TG 20:1_18:1_18:2

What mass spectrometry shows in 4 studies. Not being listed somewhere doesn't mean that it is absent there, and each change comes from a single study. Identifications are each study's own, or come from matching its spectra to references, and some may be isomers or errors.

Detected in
bone (Homo sapiens)  1 study
blood (Homo sapiens)  1 study
dorsolateral prefrontal cortex (Homo sapiens)  1 study
liver (Mus musculus)  1 study

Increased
liver of chow-fed mice; hepatocyte-specific Fitm2 knockout vs floxed control: 1.8-fold (n=5)